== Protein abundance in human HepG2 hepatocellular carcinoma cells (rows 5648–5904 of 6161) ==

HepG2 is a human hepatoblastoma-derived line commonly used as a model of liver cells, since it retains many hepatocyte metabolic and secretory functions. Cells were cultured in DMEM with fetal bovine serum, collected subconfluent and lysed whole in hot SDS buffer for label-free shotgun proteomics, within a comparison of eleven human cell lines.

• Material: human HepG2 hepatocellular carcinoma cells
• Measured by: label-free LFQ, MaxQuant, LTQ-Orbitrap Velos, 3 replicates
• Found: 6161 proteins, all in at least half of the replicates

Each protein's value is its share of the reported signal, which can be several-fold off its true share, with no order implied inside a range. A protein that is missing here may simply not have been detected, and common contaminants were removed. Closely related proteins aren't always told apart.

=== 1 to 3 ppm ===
gene_name	protein_name
ABCG2	Broad substrate specificity ATP-binding cassette transporter ABCG2
ABL1	Tyrosine-protein kinase ABL1
ACBD7	Acyl-CoA-binding domain-containing protein 7
ACTR6	Actin-related protein 6
ACYP1	Acylphosphatase-1
ADAM15	Disintegrin and metalloproteinase domain-containing protein 15
ADCY9	Adenylate cyclase type 9
AFG2B	ATPase family gene 2 protein homolog B
ALKBH3	Alpha-ketoglutarate-dependent dioxygenase alkB homolog 3
ALS2	Alsin
AMZ2	Archaemetzincin-2
ANKRD50	Ankyrin repeat domain-containing protein 50
ANKZF1	tRNA endonuclease ANKZF1
ANLN	Anillin
AP5M1	AP-5 complex subunit mu-1
ARHGAP26	Rho GTPase-activating protein 26
ARHGAP27	Rho GTPase-activating protein 27
ARHGEF11	Rho guanine nucleotide exchange factor 11
ARL14EP	ARL14 effector protein
ARL6	ADP-ribosylation factor-like protein 6
ARNT	Aryl hydrocarbon receptor nuclear translocator
ASB3	Ankyrin repeat and SOCS box protein 3
ASB6	Ankyrin repeat and SOCS box protein 6
ATG2A	Autophagy-related protein 2 homolog A
AXL	Tyrosine-protein kinase receptor UFO
B4DXB9	cDNA FLJ58300, highly similar to Seryl-tRNA synthetase, mitochondrial (EC 6.1.1.11)
BAP1	Ubiquitin carboxyl-terminal hydrolase BAP1
BCOR	BCL-6 corepressor
BLTP3B	Bridge-like lipid transfer protein family member 3B
BMP2K	BMP-2-inducible protein kinase
BRWD1	Bromodomain and WD repeat-containing protein 1
BST2	Bone marrow stromal antigen 2
C19orf25	UPF0449 protein C19orf25
C6orf89	Bombesin receptor-activated protein C6orf89
C8orf33	UPF0488 protein C8orf33
CAND2	Cullin-associated NEDD8-dissociated protein 2
CARMIL1	F-actin-uncapping protein LRRC16A
CASKIN2	Caskin-2
CASP2	Caspase-2
CBLB	E3 ubiquitin-protein ligase CBL-B
CCDC102A	Coiled-coil domain-containing protein 102A
CCM2	Cerebral cavernous malformations 2 protein
CCNYL1	Cyclin-Y-like protein 1
CD47	Leukocyte surface antigen CD47
CD7	T-cell antigen CD7
CDAN1	Codanin-1
CDK4	Cyclin-dependent kinase 4
CDYL	Chromodomain Y-like protein
CENPH	Centromere protein H
CEP131	Centrosomal protein of 131 kDa
CHAF1B	Chromatin assembly factor 1 subunit B
CHD9	Chromodomain-helicase-DNA-binding protein 9
CHEK1	Serine/threonine-protein kinase Chk1
CHRAC1	Chromatin accessibility complex protein 1
CLIC3	Chloride intracellular channel protein 3
CMTR2	Cap-specific mRNA (nucleoside-2'-O-)-methyltransferase 2
COQ3	Ubiquinone biosynthesis O-methyltransferase, mitochondrial
COX11	Cytochrome c oxidase assembly protein COX11, mitochondrial
CPNE2	Copine-2
CPNE8	Copine-8
CTDNEP1	CTD nuclear envelope phosphatase 1
CTDSPL	CTD small phosphatase-like protein
CWF19L2	CWF19-like protein 2
CYP4F12	Cytochrome P450 4F12
DCAF16	DDB1- and CUL4-associated factor 16
DCAF6	DDB1- and CUL4-associated factor 6
DCTN5	Dynactin subunit 5
DDC	Aromatic-L-amino-acid decarboxylase
DGKE	Diacylglycerol kinase epsilon
DLG5	Disks large homolog 5
DMXL2	DmX-like protein 2
DNAH5	Dynein axonemal heavy chain 5
DOCK11	Dedicator of cytokinesis protein 11
DOCK9	Dedicator of cytokinesis protein 9
DPCD	Protein DPCD
DPYD	Dihydropyrimidine dehydrogenase [NADP(+)]
DPYSL4	Dihydropyrimidinase-related protein 4
DROSHA	Ribonuclease 3
DYNC2I2	Cytoplasmic dynein 2 intermediate chain 2
ECT2	Protein ECT2
EIF2AK3	Eukaryotic translation initiation factor 2-alpha kinase 3
ELP5	Elongator complex protein 5
EVI5L	EVI5-like protein
FAIM	Fas apoptotic inhibitory molecule 1
FAM120C	Constitutive coactivator of PPAR-gamma-like protein 2
FAM133B	Protein FAM133B
FBH1	F-box DNA helicase 1
FKRP	Ribitol 5-phosphate transferase FKRP
FNTB	Protein farnesyltransferase subunit beta
FRK	Tyrosine-protein kinase FRK
FYTTD1	UAP56-interacting factor
FZD6	Frizzled-6
GCNT3	Beta-1,3-galactosyl-O-glycosyl-glycoprotein beta-1,6-N-acetylglucosaminyltransferase 3
GEMIN7	Gem-associated protein 7
GHDC	GH3 domain-containing protein
GNAZ	Guanine nucleotide-binding protein G(z) subunit alpha
GNPTAB	N-acetylglucosamine-1-phosphotransferase subunits alpha/beta
GORAB	RAB6-interacting golgin
GULP1	PTB domain-containing engulfment adapter protein 1
HAPLN1	Hyaluronan and proteoglycan link protein 1
HERC5	E3 ISG15--protein ligase HERC5
HERPUD1	Homocysteine-responsive endoplasmic reticulum-resident ubiquitin-like domain member 1 protein
HMGCR	3-hydroxy-3-methylglutaryl-coenzyme A reductase
HUS1	Checkpoint protein HUS1
IFT172	Intraflagellar transport protein 172 homolog
IFT56	Intraflagellar transport protein 56
IL6ST	Interleukin-6 receptor subunit beta
ILRUN	Protein ILRUN
INO80B	INO80 complex subunit B
INPP4A	Inositol polyphosphate-4-phosphatase type I A
INPP5B	Type II inositol 1,4,5-trisphosphate 5-phosphatase
IQSEC1	IQ motif and SEC7 domain-containing protein 1
IRAK1	Interleukin-1 receptor-associated kinase 1
IRF9	Interferon regulatory factor 9
KCTD14	BTB/POZ domain-containing protein KCTD14
LARP1B	La-related protein 1B
LATS1	Serine/threonine-protein kinase LATS1
LDHD	Probable D-lactate dehydrogenase, mitochondrial
LPIN3	Phosphatidate phosphatase LPIN3
LZTR1	Leucine-zipper-like transcriptional regulator 1
MAGEB2	Melanoma-associated antigen B2
MAGEC1	Melanoma-associated antigen C1
MAP3K7	Mitogen-activated protein kinase kinase kinase 7
MAPKAP1	Target of rapamycin complex 2 subunit MAPKAP1
MAPRE3	Microtubule-associated protein RP/EB family member 3
MARK3	MAP/microtubule affinity-regulating kinase 3
MAST3	Microtubule-associated serine/threonine-protein kinase 3
MBD1	Methyl-CpG-binding domain protein 1
MCEE	Methylmalonyl-CoA epimerase, mitochondrial
MEAF6	Chromatin modification-related protein MEAF6
MED8	Mediator of RNA polymerase II transcription subunit 8
MELTF	Melanotransferrin
MIER1	Mesoderm induction early response protein 1
MIGA2	Mitoguardin 2
MLLT3	Protein AF-9
MMTAG2	Multiple myeloma tumor-associated protein 2
MTCL1	Microtubule cross-linking factor 1
MTFR1	Mitochondrial fission regulator 1
MTFR1L	Mitochondrial fission regulator 1-like
MVB12B	Multivesicular body subunit 12B
MXRA7	Matrix-remodeling-associated protein 7
MYSM1	Deubiquitinase MYSM1
MZT2B/MZT2A	Mitotic-spindle organizing protein 2B
NCKIPSD	NCK-interacting protein with SH3 domain
NDUFA7	NADH dehydrogenase [ubiquinone] 1 alpha subcomplex subunit 7
NEDD1	Protein NEDD1
NIBAN1	Protein Niban 1
NR2C2	Nuclear receptor subfamily 2 group C member 2
NR2F6	Nuclear receptor subfamily 2 group F member 6
NRF1	Nuclear respiratory factor 1
NTAQ1	Protein N-terminal glutamine amidohydrolase
ORF1	
OSTM1	Osteopetrosis-associated transmembrane protein 1
OTUD5	OTU domain-containing protein 5
PARP9	Protein mono-ADP-ribosyltransferase PARP9
PDE4D	3',5'-cyclic-AMP phosphodiesterase 4D
PDK3	[Pyruvate dehydrogenase (acetyl-transferring)] kinase isozyme 3, mitochondrial
PDLIM2	PDZ and LIM domain protein 2
PDSS2	All trans-polyprenyl-diphosphate synthase PDSS2
PHF14	PHD finger protein 14
PHLDB1	Pleckstrin homology-like domain family B member 1
PHLDB2	Pleckstrin homology-like domain family B member 2
PIK3C2B	Phosphatidylinositol 4-phosphate 3-kinase C2 domain-containing subunit beta
PIP5K1A	Phosphatidylinositol 4-phosphate 5-kinase type-1 alpha
PKN3	Serine/threonine-protein kinase N3
PLEK2	Pleckstrin-2
PMF1	Polyamine-modulated factor 1
POLD3	DNA polymerase delta subunit 3
POMT2	Protein O-mannosyl-transferase 2
PON3	Serum paraoxonase/lactonase 3
POP7	Ribonuclease P protein subunit p20
PPP1R13L	RelA-associated inhibitor
PPP1R3D	Protein phosphatase 1 regulatory subunit 3D
PPP3CC	Serine/threonine-protein phosphatase 2B catalytic subunit gamma isoform
PRCC	Proline-rich protein PRCC
PRKACB	cAMP-dependent protein kinase catalytic subunit beta
PSD3	PH and SEC7 domain-containing protein 3
R3HDM4	R3H domain-containing protein 4
RAB11FIP1	Rab11 family-interacting protein 1
RAB4B	Ras-related protein Rab-4B
RAD18	E3 ubiquitin-protein ligase RAD18
RADX	RPA-related protein RADX
RALGAPA2	Ral GTPase-activating protein subunit alpha-2
RAP1GAP2	Rap1 GTPase-activating protein 2
RBM4B	RNA-binding protein 4B
RILPL1	RILP-like protein 1
RNF139	E3 ubiquitin-protein ligase RNF139
RNF181	E3 ubiquitin-protein ligase RNF181
RNFT1	E3 ubiquitin-protein ligase RNFT1
RPS6KA4	Ribosomal protein S6 kinase alpha-4
RSRC2	Arginine/serine-rich coiled-coil protein 2
SASH1	SAM and SH3 domain-containing protein 1
SDC1	Syndecan-1
SDHAF4	Succinate dehydrogenase assembly factor 4, mitochondrial
SDSL	Serine dehydratase-like
SFT2D3	Vesicle transport protein SFT2C
SGPP1	Sphingosine-1-phosphate phosphatase 1
SHQ1	Protein SHQ1 homolog
SLC16A7	Monocarboxylate transporter 2
SLC25A25	Mitochondrial adenyl nucleotide antiporter SLC25A25
SLC30A5	Proton-coupled zinc antiporter SLC30A5
SLC38A5	Sodium-coupled neutral amino acid transporter 5
SNIP1	Smad nuclear-interacting protein 1
SNUPN	Snurportin-1
SNX33	Sorting nexin-33
SPC24	Kinetochore protein Spc24
SPG11	Spatacsin
SPTY2D1	Protein SPT2 homolog
SRGAP1	SLIT-ROBO Rho GTPase-activating protein 1
STARD13	StAR-related lipid transfer protein 13
STARD3	StAR-related lipid transfer protein 3
STIM2	Stromal interaction molecule 2
STK11	Serine/threonine-protein kinase STK11
STRN4	Striatin-4
STX10	Syntaxin-10
STX17	Syntaxin-17
STXBP5	Syntaxin-binding protein 5
SUPT20H	Transcription factor SPT20 homolog
SUPT7L	STAGA complex 65 subunit gamma
SYNJ1	Synaptojanin-1
TADA2B	Transcriptional adapter 2-beta
TAF5L	TAF5-like RNA polymerase II p300/CBP-associated factor-associated factor 65 kDa subunit 5L
TAF6L	TAF6-like RNA polymerase II p300/CBP-associated factor-associated factor 65 kDa subunit 6L
TAFAZZIN	Tafazzin
TANGO6	Transport and Golgi organization protein 6 homolog
TASP1	Threonine aspartase 1
TBL1X/TBL1Y	F-box-like/WD repeat-containing protein TBL1X
TCEAL4	Transcription elongation factor A protein-like 4
TECPR1	Tectonin beta-propeller repeat-containing protein 1
TGFB1	Transforming growth factor beta-1 proprotein
TGS1	Trimethylguanosine synthase
TINAGL1	Tubulointerstitial nephritis antigen-like
TMT1B	Thiol S-methyltransferase TMT1B
TPST1	Protein-tyrosine sulfotransferase 1
TRAF4	TNF receptor-associated factor 4
TRAPPC13	Trafficking protein particle complex subunit 13
TRIM3	Tripartite motif-containing protein 3
TSC22D4	TSC22 domain family protein 4
TTC39C	Tetratricopeptide repeat protein 39C
TUFT1	Tuftelin
TXNL4B	Thioredoxin-like protein 4B
USP54	Ubiquitin carboxyl-terminal hydrolase 54
WDR7	WD repeat-containing protein 7
WIPF2	WAS/WASL-interacting protein family member 2
WIZ	Protein Wiz
WRAP73	WD repeat-containing protein WRAP73
WWP2	NEDD4-like E3 ubiquitin-protein ligase WWP2
XPA	DNA repair protein complementing XP-A cells
ZBTB33	Transcriptional regulator Kaiso
ZBTB40	Zinc finger and BTB domain-containing protein 40
ZBTB7B	Zinc finger and BTB domain-containing protein 7B
ZCCHC2	Zinc finger CCHC domain-containing protein 2
ZDHHC6	Palmitoyltransferase ZDHHC6
ZFAND2B	AN1-type zinc finger protein 2B
ZNF217	Zinc finger protein 217
ZNHIT2	Zinc finger HIT domain-containing protein 2
ZSWIM8	Zinc finger SWIM domain-containing protein 8